== Aminopeptidase (NPEPPS), Macaca fascicularis ==

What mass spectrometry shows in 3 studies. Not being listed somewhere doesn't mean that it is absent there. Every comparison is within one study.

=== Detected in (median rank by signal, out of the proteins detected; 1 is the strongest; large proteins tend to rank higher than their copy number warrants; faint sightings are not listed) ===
sperm | rank 140 of 1500 (1 study)
liver | rank 1400 of 4300 (1 study)

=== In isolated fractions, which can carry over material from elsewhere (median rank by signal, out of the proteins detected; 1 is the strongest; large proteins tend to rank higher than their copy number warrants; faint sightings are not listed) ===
cerebral cortex, synaptosomes | rank 460 of 7900 (1 study)